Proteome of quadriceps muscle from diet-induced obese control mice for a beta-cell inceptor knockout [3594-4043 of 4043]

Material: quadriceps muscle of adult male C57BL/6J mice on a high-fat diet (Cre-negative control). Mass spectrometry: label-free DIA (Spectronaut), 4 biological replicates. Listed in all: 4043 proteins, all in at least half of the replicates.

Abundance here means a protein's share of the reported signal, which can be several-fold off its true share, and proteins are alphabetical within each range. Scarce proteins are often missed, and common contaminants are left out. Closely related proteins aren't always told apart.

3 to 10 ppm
Gene	Protein name
Abcb1a	ATP-dependent translocase ABCB1
Arl2	ADP-ribosylation factor-like protein 2
Atp6v1g1	V-type proton ATPase subunit G 1
Cd5l	CD5 antigen-like
Cyp4f14	Leukotriene-B4 omega-hydroxylase 3
Eif4g3	Eukaryotic translation initiation factor 4 gamma 3
Elmod2	ELMO domain-containing protein 2
Eogt	EGF domain-specific O-linked N-acetylglucosamine transferase
Galk1	Galactokinase
Ggct	Gamma-glutamylcyclotransferase
Heatr1	HEAT repeat-containing protein 1
Ifi47	IRG-type G domain-containing protein
Map2k7	Dual specificity mitogen-activated protein kinase kinase 7
Ndufaf7	Protein arginine methyltransferase NDUFAF7, mitochondrial
Nipsnap3b	Protein NipSnap homolog 3B
Pea15	Astrocytic phosphoprotein PEA-15
Phactr4	Phosphatase and actin regulator 4
Rpap1	RNA polymerase II-associated protein 1
Stoml2	Stomatin-like protein 2, mitochondrial
Sts	Steryl-sulfatase
Tns2	Tensin-2
Top2b	DNA topoisomerase 2-beta
Ttpa	Alpha-tocopherol transfer protein
Ubap2l	Ubiquitin-associated protein 2-like
Usp25	Ubiquitin carboxyl-terminal hydrolase 25
Vps26c	Vacuolar protein sorting-associated protein 26C
Zc3hc1	Zinc finger C3HC-type protein 1

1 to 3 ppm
Gene	Name
Aaas	Aladin
Abcc4	ATP-binding cassette sub-family C member 4
Acot7	Cytosolic acyl coenzyme A thioester hydrolase
Acox2	Peroxisomal acyl-coenzyme A oxidase 2
Acsl5	Long-chain-fatty-acid--CoA ligase 5
Ada	Adenosine deaminase
Adamtsl5	ADAMTS-like 5
Adissp	Adipose-secreted signaling protein
Adprs	ADP-ribosylhydrolase ARH3
Agt	Angiotensinogen
Agtpbp1	Cytosolic carboxypeptidase 1
Ahctf1	Protein ELYS
Akr1c14	Aldo_ket_red domain-containing protein
Alg10b	Dol-P-Glc:Glc(2)Man(9)GlcNAc(2)-PP-Dol alpha-1,2-glucosyltransferase
Ampd3	AMP deaminase 3
Anapc1	Anaphase-promoting complex subunit 1
Anapc4	Anaphase-promoting complex subunit 4
Ankle2	Ankyrin repeat and LEM domain-containing protein 2
Apob	Apolipoprotein B-100
Arhgap5	Rho GTPase-activating protein 5
Armc10	Armadillo repeat-containing protein 10
Armc8	Armadillo repeat-containing protein 8
Armh3	Armadillo-like helical domain-containing protein 3
Arpc5	Actin-related protein 2/3 complex subunit 5
Arsa	Arylsulfatase A
Asb16	Ankyrin repeat and SOCS box protein 16
Ascc2	Activating signal cointegrator 1 complex subunit 2
Atcay	Caytaxin
Atg2b	Autophagy-related protein 2 homolog B
Atg9a	Autophagy-related protein 9A
Bcas3	BCAS3 microtubule associated cell migration factor
Bfar	Bifunctional apoptosis regulator
Bud31	Protein BUD31 homolog
C2cd2l	Phospholipid transfer protein C2CD2L
C5	Complement C5
Cadm3	Cell adhesion molecule 3
Capza1	F-actin-capping protein subunit alpha-1
Casp6	Caspase-6
Cbr3	Carbonyl reductase [NADPH] 3
Ccdc6	Coiled-coil domain-containing protein 6
Ccm2	Cerebral cavernous malformations protein 2 homolog
Cdc42bpa	Serine/threonine-protein kinase MRCK alpha
Cdk14	Cyclin-dependent kinase 14
Cemip2	Cell surface hyaluronidase
Cep97	Centrosomal protein of 97 kDa
Champ1	Chromosome alignment-maintaining phosphoprotein 1
Chmp1b1	Charged multivesicular body protein 1B1
Chmp4b	Charged multivesicular body protein 4b
Cilp2	Cartilage intermediate layer protein 2
Coa7	Cytochrome c oxidase assembly factor 7
Cops7a	COP9 signalosome complex subunit 7a
Coro2b	Coronin-2B
Cpb2	Carboxypeptidase B2
Cr1l	Complement component receptor 1-like protein
Crybg3	Isoform of Q80W49, Beta/gamma crystallin domain-containing protein 3
Cryzl1	Quinone oxidoreductase-like protein 1
Csad	Cysteine sulfinic acid decarboxylase
Csnk1g1	Casein kinase I isoform gamma-1
Ctnna2	Catenin alpha-2
Cux1	Protein CASP
Cyld	Ubiquitin carboxyl-terminal hydrolase CYLD
Cyp4a14	Cytochrome P450 4A14
Cyp4f13	Cytochrome P450 CYP4F13
D3Ertd751e	UPF0462 protein C4orf33 homolog
Ddrgk1	DDRGK domain-containing protein 1
Dennd10	DENN domain-containing protein 10
Dhrs11	Dehydrogenase/reductase SDR family member 11
Dnajb1	DnaJ homolog subfamily B member 1
Dpyd	Dihydropyrimidine dehydrogenase [NADP(+)]
Dpysl5	Dihydropyrimidinase-related protein 5
Dtymk	Thymidylate kinase
Dus3l	tRNA-dihydrouridine(47) synthase [NAD(P)(+)]-like
Dusp12	Dual specificity protein phosphatase 12
Ecd	Protein ecdysoneless homolog
Edc3	Enhancer of mRNA-decapping protein 3
Elp3	Elongator complex protein 3
Enpp1	Ectonucleotide pyrophosphatase/phosphodiesterase family member 1
Entpd5	Ectonucleoside triphosphate diphosphohydrolase 5
Epb41l1	Isoform of Q9Z2H5, FERM domain-containing protein
Epb42	Protein 4.2
Exoc8	Exocyst complex component 8
F13b	Coagulation factor XIII B chain
Fam120c	Constitutive coactivator of PPAR-gamma-like protein 2
Fbln2	Fibulin-2
Fig4	Polyphosphoinositide phosphatase
Fkbp8	Peptidyl-prolyl cis-trans isomerase FKBP8
Foxred1	FAD-dependent oxidoreductase domain-containing protein 1
Fubp3	Isoform of Q3TIX6, Far upstream element (FUSE)-binding protein 3
Gabarapl2	Gamma-aminobutyric acid receptor-associated protein-like 2
Gfpt1	Glutamine--fructose-6-phosphate aminotransferase [isomerizing] 1
Ggt5	Glutathione hydrolase 5 proenzyme
Ghdc	GH3 domain-containing protein
Gid8	Glucose-induced degradation protein 8 homolog
Gk	Glycerol kinase
Glipr2	Golgi-associated plant pathogenesis-related protein 1
Gnb2	Guanine nucleotide-binding protein G(I)/G(S)/G(T) subunit beta-2
Golga1	Golgin subfamily A member 1
Grcc10	Protein C10
Grk2	Beta-adrenergic receptor kinase 1
Gtf2f2	General transcription factor IIF subunit 2
Gusb	Beta-glucuronidase
Gvin1	Interferon-induced very large GTPase 1
H2ac20/Hist2h2aa1	Histone H2A type 2-C
Hcls1	Hematopoietic lineage cell-specific protein
Hdac10	Polyamine deacetylase HDAC10
Heatr5a	HEAT repeat-containing protein 5A
Hip1r	Huntingtin-interacting protein 1-related protein
Hmgcs1	Hydroxymethylglutaryl-CoA synthase, cytoplasmic
Hprt1	Hypoxanthine-guanine phosphoribosyltransferase
Hsd17b12	Very-long-chain 3-oxoacyl-CoA reductase
Hspa14	Heat shock 70 kDa protein 14
Ifitm3	Interferon-induced transmembrane protein 3
Igfals	Insulin-like growth factor-binding protein complex acid labile subunit
Iglc1	Ig lambda-1 chain C region
Ikbip	Isoform of Q9DBZ1, Inhibitor of nuclear factor kappa-B kinase-interacting protein
Ikbkg	NF-kappa-B essential modulator
Impact	Protein IMPACT
Ip6k1	Inositol hexakisphosphate kinase 1
Ipo9	Importin-9
Isg15	Ubiquitin-like protein ISG15
Itgb4	Integrin beta-4
Kcmf1	E3 ubiquitin-protein ligase KCMF1
Khdrbs1	KH domain-containing, RNA-binding, signal transduction-associated protein 1
Kifap3	Kinesin-associated protein 3
Ldah	Lipid droplet-associated hydrolase
Lig3	DNA ligase 3
Lmod2	Leiomodin-2
Lmtk2	Serine/threonine-protein kinase LMTK2
Loxl2	Lysyl oxidase homolog 2
Lrrc40	Leucine-rich repeat-containing protein 40
Ltbp3	Latent-transforming growth factor beta-binding protein 3
Luc7l	Putative RNA-binding protein Luc7-like 1
Macf1	Isoform of Q9QXZ0, Microtubule-actin cross-linking factor 1
Map3k4	Mitogen-activated protein kinase kinase kinase 4
Med23	Mediator of RNA polymerase II transcription subunit 23
MGI:1916649	Uncharacterized protein C1orf21 homolog
MGI:2138299	Ashwin
MGI:2140466	Uncharacterized protein C1orf50 homolog
Mical3	[F-actin]-monooxygenase MICAL3
Mme	Neprilysin
Mogs	Mannosyl-oligosaccharide glucosidase
Mpdz	Multiple PDZ domain protein
Mrpl4	Large ribosomal subunit protein uL4m
Mrpl51	Large ribosomal subunit protein mL51
Mta2	Metastasis-associated protein MTA2
Mtg1	Mitochondrial ribosome-associated GTPase 1
Mtmr3	Phosphatidylinositol-3,5-bisphosphate 3-phosphatase MTMR3
Mxra8	Matrix remodeling-associated protein 8
Naa16	N-alpha-acetyltransferase 16, NatA auxiliary subunit
Naa30	N-alpha-acetyltransferase 30
Naa35	N-alpha-acetyltransferase 35, NatC auxiliary subunit
Nanp	N-acylneuraminate-9-phosphatase
Necab2	N-terminal EF-hand calcium-binding protein 2
Nedd4l	E3 ubiquitin-protein ligase NEDD4-like
Nedd8	Ubiquitin-like protein NEDD8
Nfkbib	NF-kappa-B inhibitor beta
Nmi	N-myc-interactor
Nol11	Nucleolar protein 11
Nol6	Nucleolar protein 6
Nop58	Nucleolar protein 58
Npc1	NPC intracellular cholesterol transporter 1
Nt5c1a	Cytosolic 5'-nucleotidase 1A
Nucb2	Nucleobindin-2
Nudt7	Peroxisomal coenzyme A diphosphatase NUDT7
Nufip2	FMR1-interacting protein NUFIP2
Opa3	Optic atrophy 3 protein homolog
P3h1	Prolyl 3-hydroxylase 1
P4ha2	Prolyl 4-hydroxylase subunit alpha-2
Pafah1b3	Platelet-activating factor acetylhydrolase IB subunit alpha1
Pafah2	Platelet-activating factor acetylhydrolase 2, cytoplasmic
Papss1	Bifunctional 3'-phosphoadenosine 5'-phosphosulfate synthase 1
Parp10	Protein mono-ADP-ribosyltransferase PARP10
Pcid2	PCI domain-containing protein 2
Pcif1	mRNA (2'-O-methyladenosine-N(6)-)-methyltransferase
Pdcd11	Protein RRP5 homolog
Pde4d	Isoform of Q01063, Phosphodiesterase
Pde8a	High affinity cAMP-specific and IBMX-insensitive 3',5'-cyclic phosphodiesterase 8A
Pdia5	Protein disulfide-isomerase A5
Pex5l	Isoform of Q8C437, TPR_REGION domain-containing protein
Pfas	Phosphoribosylformylglycinamidine synthase
Pfdn2	Prefoldin subunit 2
Pgs1	CDP-diacylglycerol--glycerol-3-phosphate 3-phosphatidyltransferase, mitochondrial
Pkn2	Serine/threonine-protein kinase N2
Plcg1	1-phosphatidylinositol 4,5-bisphosphate phosphodiesterase gamma-1
Plekho2	Pleckstrin homology domain-containing family O member 2
Plxdc2	Plexin domain-containing protein 2
Pm20d1	N-fatty-acyl-amino acid synthase/hydrolase PM20D1
Pnck	Calcium/calmodulin-dependent protein kinase type 1B
Pnn	Pinin
Polrmt	DNA-directed RNA polymerase, mitochondrial
Ppih	Peptidyl-prolyl cis-trans isomerase H
Ppip5k1	Inositol hexakisphosphate and diphosphoinositol-pentakisphosphate kinase 1
Ppl	Periplakin
Ppp1cc	Isoform of P63087, Serine/threonine-protein phosphatase
Prcp	Lysosomal Pro-X carboxypeptidase
Prdx4	Peroxiredoxin-4
Prkag3	5'-AMP-activated protein kinase subunit gamma-3
Prkar2b	cAMP-dependent protein kinase type II-beta regulatory subunit
Proc	Vitamin K-dependent protein C
Ptma	Prothymosin alpha
Ptprg	Receptor-type tyrosine-protein phosphatase gamma
Pum1	Pumilio homolog 1
Pus1	Pseudouridylate synthase 1 homolog
Pycard	Apoptosis-associated speck-like protein containing a CARD
Rab5a	Ras-related protein Rab-5A
Rae1	mRNA export factor
Ralgapa2	Ral GTPase-activating protein subunit alpha-2
Rapgef2	Rap guanine nucleotide exchange factor 2
Rarres2	Retinoic acid receptor responder protein 2
Rasa3	Ras GTPase-activating protein 3
Rbm12	RNA-binding protein 12
Rbm25	RNA-binding protein 25
Rbmxl1	RNA binding motif protein, X-linked-like-1
Rcor1	REST corepressor 1
Rcsd1	CapZ-interacting protein
Relch	RAB11-binding protein RELCH
Rmc1	Regulator of MON1-CCZ1 complex
Rmdn1	Regulator of microtubule dynamics protein 1
Rmdn3	Regulator of microtubule dynamics protein 3
Rpap3	RNA polymerase II-associated protein 3
Rpp40	Ribonuclease P protein subunit p40
Rps27	Small ribosomal subunit protein eS27
Rptor	Regulatory-associated protein of mTOR
Rrm1	Ribonucleoside-diphosphate reductase large subunit
S100a4	Protein S100-A4
S100a9	Protein S100-A9
Sart3	Spliceosome associated factor 3, U4/U6 recycling protein
Scamp3	Secretory carrier-associated membrane protein 3
Sez6l	Seizure 6-like protein
Sf3a1	Splicing factor 3A subunit 1
Siglec1	Sialoadhesin
Slc30a9	Proton-coupled zinc antiporter SLC30A9, mitochondrial
Slc35e1	Solute carrier family 35 member E1
Smap2	Stromal membrane-associated protein 2
Smarcd3	SWI/SNF-related matrix-associated actin-dependent regulator of chromatin subfamily D member 3
Smyd1	Histone-lysine N-methyltransferase Smyd1
Snap25	Synaptosomal-associated protein 25
Snrk	SNF-related serine/threonine-protein kinase
Snrpc	U1 small nuclear ribonucleoprotein C
Sparcl1	SPARC-like protein 1
Spcs3	Signal peptidase complex subunit 3
Spg21	Maspardin
Srm	Spermidine synthase
Srsf5	Serine/arginine-rich splicing factor 5
Stab1	Stabilin-1
Stag2	Cohesin subunit SA-2
Stard7	StAR-related lipid transfer protein 7, mitochondrial
Stk11	Serine/threonine-protein kinase STK11
Stk24	Serine/threonine-protein kinase 24
Stx12	Syntaxin-12
Stx5	Syntaxin-5
Sumf1	Formylglycine-generating enzyme
Surf1	Surfeit locus protein 1
Svs4	Seminal vesicle secretory protein 4
Svs5	Seminal vesicle secretory protein 5
Tbc1d13	TBC1 domain family member 13
Tbc1d22b	Rab-GAP TBC domain-containing protein
Tdrkh	Tudor and KH domain-containing protein
Tecpr1	Tectonin beta-propeller repeat-containing protein 1
Thap4	Peroxynitrite isomerase THAP4
Thoc3	THO complex subunit 3
Tjp2	Tight junction protein 2
Tmed3	Transmembrane emp24 domain-containing protein 3
Tpd52l1	Tumor protein D53
Traf6	TNF receptor-associated factor 6
Trex1	Three-prime repair exonuclease 1
Trim12c	Tripartite motif-containing 12C
Trip6	Thyroid receptor-interacting protein 6
Trmt2a	tRNA (uracil-5-)-methyltransferase homolog A
Tsg101	Tumor susceptibility gene 101 protein
Ttc39c	Tetratricopeptide repeat protein 39C
Tubgcp3	Gamma-tubulin complex component 3
Tyw1	S-adenosyl-L-methionine-dependent tRNA 4-demethylwyosine synthase TYW1
U2surp	U2 snRNP-associated SURP motif-containing protein
Ube2q1	Ubiquitin-conjugating enzyme E2 Q1
Ube4b	Ubiquitin conjugation factor E4 B
Uck1	Uridine-cytidine kinase 1
Unc45a	Protein unc-45 homolog A
Uox	Uricase
Usp45	Ubiquitin carboxyl-terminal hydrolase 45
Vars2	Valine--tRNA ligase, mitochondrial
Vps18	Vacuolar protein sorting-associated protein 18 homolog
Vps37a	Vacuolar protein sorting-associated protein 37A
Vps52	Vacuolar protein sorting-associated protein 52 homolog
Vwf	von Willebrand factor
Wdtc1	WD and tetratricopeptide repeats protein 1
Wsb2	WD repeat and SOCS box-containing protein 2
Wwox	WW domain-containing oxidoreductase
Ylpm1	Isoform of Q9R0I7, YLP motif-containing protein 1
Zc3hav1	Isoform of Q3UPF5, Zinc finger CCCH-type antiviral protein 1
Zcchc24	Zinc finger CCHC domain-containing protein 24
Znfx1	NFX1-type zinc finger-containing protein 1
Znrf2	E3 ubiquitin-protein ligase ZNRF2

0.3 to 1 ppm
Gene	Protein
Actr3b	Actin-related protein 3B
Ado	2-aminoethanethiol dioxygenase
Agfg2	Arf-GAP domain and FG repeat-containing protein 2
Appl2	DCC-interacting protein 13-beta
Arap1	Arf-GAP with Rho-GAP domain, ANK repeat and PH domain-containing protein 1
Arvcf	Splicing regulator ARVCF
Atat1	Alpha-tubulin N-acetyltransferase 1
Card19	Caspase recruitment domain-containing protein 19
Ccdc85c	Coiled-coil domain-containing protein 85C
Ctdp1	RNA polymerase II subunit A C-terminal domain phosphatase
Dnajb6	DnaJ homolog subfamily B member 6
Ehbp1	EH domain-binding protein 1
Endod1	Endonuclease domain-containing 1 protein
F10	Coagulation factor X
Galnt2	Polypeptide N-acetylgalactosaminyltransferase 2
Gatad2b	Transcriptional repressor p66-beta
Gcc1	GRIP and coiled-coil domain-containing protein 1
Gm4788	Predicted gene 4788
Gnpda1	Glucosamine-6-phosphate deaminase 1
Gulo	L-gulonolactone oxidase
Hbq1b	GLOBIN domain-containing protein
Heatr5b	HEAT repeat-containing protein 5B
Hnrnph2	Heterogeneous nuclear ribonucleoprotein H2
Ints4	Integrator complex subunit 4
Irf2bp2	Interferon regulatory factor 2-binding protein 2
Itpr1	Inositol 1,4,5-trisphosphate-gated calcium channel ITPR1
Kdm1a	Lysine-specific histone demethylase 1A
Lrsam1	E3 ubiquitin-protein ligase LRSAM1
Mapk8	Mitogen-activated protein kinase 8
Mib1	E3 ubiquitin-protein ligase MIB1
Mmrn2	Multimerin-2
Ncor2	Nuclear receptor corepressor 2
Ocrl	Inositol polyphosphate 5-phosphatase OCRL
Palmd	Palmdelphin
Pam	Peptidyl-glycine alpha-amidating monooxygenase
Pdxdc1	Pyridoxal-dependent decarboxylase domain-containing protein 1
Pik3r4	Phosphoinositide 3-kinase regulatory subunit 4
Pikfyve	1-phosphatidylinositol 3-phosphate 5-kinase
Plekhb1	Pleckstrin homology domain-containing family B member 1
Plekhg1	Pleckstrin homology domain-containing, family G (with RhoGef domain) member 1
Poglut3	Protein O-glucosyltransferase 3
Psd3	PH and SEC7 domain-containing protein 3
Rab5c	Ras-related protein Rab-5C
Ralbp1	RalA-binding protein 1
Rbm6	RNA-binding motif protein 6
Ripor1	Rho family-interacting cell polarization regulator 1
S100a16	Protein S100-A16
Sfxn1	Sideroflexin-1
Slc25a44	Solute carrier family 25 member 44
Slc4a7	Isoform of Q8BTY2, Anion exchange protein
Snrpa	U1 small nuclear ribonucleoprotein A
Ssb	Lupus La protein homolog
Supt16h	FACT complex subunit SPT16
Tbca	Tubulin-specific chaperone A
Thumpd1	THUMP domain-containing protein 1
Tmem161b	Transmembrane protein 161B
Tmem9	Proton-transporting V-type ATPase complex assembly regulator TMEM9
Tnik	Isoform of P83510, Tnik protein
Tppp	Tubulin polymerization-promoting protein
Trappc12	Trafficking protein particle complex subunit 12
Ugt2b1	UDP-glucuronosyltransferase
Uqcc1	Ubiquinol-cytochrome c reductase complex assembly factor 1
Vps35l	VPS35 endosomal protein-sorting factor-like
Vsnl1	Visinin-like protein 1
Wdr18	WD repeat-containing protein 18
Wdr47	WD repeat-containing protein 47
Wwp2	NEDD4-like E3 ubiquitin-protein ligase WWP2
Yeats4	YEATS domain-containing protein 4
Yipf5	Protein YIPF5

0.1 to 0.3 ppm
Gene	Protein name
Dock7	Dedicator of cytokinesis protein 7
Ezr	Ezrin
Kank2	KN motif and ankyrin repeat domain-containing protein 2
Kif13b	Kinesin family member 13B
Mlst8	Target of rapamycin complex subunit LST8
Myh7	Myosin-7
Oscp1	Protein OSCP1
Pclo	Protein piccolo
Pum3	Pumilio homolog 3
Scyl3	Protein-associating with the carboxyl-terminal domain of ezrin
Slc1a2	Excitatory amino acid transporter 2
Syn1	Synapsin-1

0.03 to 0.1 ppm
Symbol	Protein
Arhgef12	Rho guanine nucleotide exchange factor 12
Calb2	Calretinin
Ggh	Gamma-glutamyl hydrolase
Gripap1	GRIP1-associated protein 1
Hspa2	Heat shock-related 70 kDa protein 2
Myo1e	Unconventional myosin-Ie
Rpa2	Replication protein A 32 kDa subunit

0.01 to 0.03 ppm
Gene	Name
Gstt2	Glutathione S-transferase theta-2
Hacl1	2-hydroxyacyl-CoA lyase 1
Khsrp	Far upstream element-binding protein 2
Nrp1	Neuropilin-1
Pcsk6	Isoform of F6XJP7, Proprotein convertase subtilisin/kexin type 6
Prpf40a	Pre-mRNA-processing factor 40 homolog A
Tmcc3	Transmembrane and coiled-coil domain protein 3

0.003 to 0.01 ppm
Gene	Name
Commd2	COMM domain-containing protein 2
Dhx29	ATP-dependent RNA helicase DHX29
Mov10	Putative helicase MOV-10
Tbc1d9b	TBC1 domain family member 9B
Trappc6b	Trafficking protein particle complex subunit 6B

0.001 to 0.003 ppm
Gene name	Description
Bola3	BolA-like protein 3
Ccdc50	Coiled-coil domain-containing protein 50
Dip2b	Disco-interacting protein 2 homolog B
Glyr1	Cytokine-like nuclear factor N-PAC
Gpat4	Glycerol-3-phosphate acyltransferase 4
Itfg2	KICSTOR complex protein ITFG2
Lsamp	Limbic system-associated membrane protein
Mocs3	Adenylyltransferase and sulfurtransferase MOCS3
Oga	Protein O-GlcNAcase
Ptpn9	Tyrosine-protein phosphatase non-receptor type 9
Rasa1	RAS p21 protein activator 1
Tom1l1	TOM1-like protein 1
Wdr20	WD_REPEATS_REGION domain-containing protein
Ythdf3	YTH domain-containing family protein 3

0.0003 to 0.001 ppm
Gene	Description
Ccdc28a	Isoform of Q8CEI3, Coiled-coil domain-containing 28A
Cdc23	Cell division cycle protein 23 homolog
Chmp6	Charged multivesicular body protein 6
Eif2ak2	Interferon-induced, double-stranded RNA-activated protein kinase
Ercc2	General transcription and DNA repair factor IIH helicase subunit XPD
Exoc3	Exocyst complex component 3
Fkbp7	Peptidyl-prolyl cis-trans isomerase FKBP7
Gsdmd	Gasdermin-D
Ppp1r21	Protein phosphatase 1 regulatory subunit 21
Rasal1	RasGAP-activating-like protein 1
Rufy3	Protein RUFY3
Septin5	Isoform of Q9Z2Q6, Septin-5
Sox9	Transcription factor SOX-9
Tacc1	Transforming acidic coiled-coil-containing protein 1
Thbd	Thrombomodulin
Ythdc1	YTH domain-containing protein 1